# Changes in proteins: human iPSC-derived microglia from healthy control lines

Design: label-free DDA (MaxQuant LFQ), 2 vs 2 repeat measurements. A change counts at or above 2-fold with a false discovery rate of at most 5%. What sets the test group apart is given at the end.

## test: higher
* S100A8 (Protein S100-A8)  53×
* IFIT3 (Interferon-induced protein with tetratricopeptide repeats 3)  23×
* MX1 (Interferon-induced GTP-binding protein Mx1)  23×
* ACSL4 (Long-chain-fatty-acid--CoA ligase 4)  16×
* PIK3AP1 (Phosphoinositide 3-kinase adapter protein 1)  9.2×
* NAMPT (Nicotinamide phosphoribosyltransferase)  8.3×
* S100A9 (Protein S100-A9)  7.2×
* SPP1 (Osteopontin)  6.4×
* NMES1 (Normal mucosa of esophagus-specific gene 1 protein)  6.1×
* EHD1 (EH domain-containing protein 1)  5.8×
* PLAUR (Urokinase plasminogen activator surface receptor)  5.4×
* NCF1/NCF1C/NCF1B (Neutrophil cytosol factor 1)  4.8×
* PTPN1 (Tyrosine-protein phosphatase non-receptor type 1)  3.3×
* SERPINB9 (Serpin B9)  3.3×
* PSTPIP2 (Proline-serine-threonine phosphatase-interacting protein 2)  3.3×
* SAMSN1 (SAM domain-containing protein SAMSN-1)  3.1×
* CD44 (CD44 antigen)  3.1×
* KYNU (Kynureninase)  3×
* TNFAIP2 (Tumor necrosis factor alpha-induced protein 2)  2.7×
* ACSL1 (Long-chain-fatty-acid--CoA ligase 1)  2.5×
* DNAJA1 (DnaJ homolog subfamily A member 1)  2.5×
* ATP1A1 (Sodium/potassium-transporting ATPase subunit alpha-1)  2.3×
* SOD2 (Superoxide dismutase [Mn], mitochondrial)  2.1×

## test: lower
* COLEC12 (Collectin-12)  6.3×
* CD163L1 (Scavenger receptor cysteine-rich type 1 protein M160)  4.6×
* VSIG4 (V-set and immunoglobulin domain-containing protein 4)  4×
* STAB1 (Stabilin-1)  3.8×
* ACP5 (Tartrate-resistant acid phosphatase type 5)  3.4×
* PTMA (Prothymosin alpha)  3.2×
* FCGRT (IgG receptor FcRn large subunit p51)  3.1×
* TMSB4X (Thymosin beta-4)  2.8×
* CALM3/CALM2/CALM1 (Calmodulin-3)  2.7×
* LRP1 (Prolow-density lipoprotein receptor-related protein 1)  2.6×
* CD84 (SLAM family member 5)  2.5×
* LIPA (Lysosomal acid lipase/cholesteryl ester hydrolase)  2.5×
* CD68 (Macrosialin)  2.3×
* LGMN (Legumain)  2.2×
* FOLR2 (Folate receptor beta)  2.2×

What differed: LPS (100 ng/ml, 24 h) vs untreated. Microglia derived from induced pluripotent stem cells of healthy donors were treated with bacterial lipopolysaccharide (LPS) at 100 ng/ml for 24 hours and compared with untreated microglia. LPS activates Toll-like receptor 4, which triggers NF-kB-driven inflammatory genes and type I interferon signalling. Whole cells were analysed by label-free shotgun proteomics.

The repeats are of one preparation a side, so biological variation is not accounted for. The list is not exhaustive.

Interferon-stimulated proteins such as IFIT3 and MX1 rise strongly, together with the alarmins S100A8 and S100A9 and other inflammation-induced proteins such as SOD2, NAMPT, PLAUR, CD44 and TNFAIP2. Scavenger and clearance receptors typical of resting tissue macrophages fall, among them CD163L1, VSIG4, stabilin-1, LRP1 and folate receptor beta, as do the lysosomal proteins CD68, legumain and acid lipase. The treated and untreated groups are not made up of exactly the same donor lines, so some differences between lines may contribute.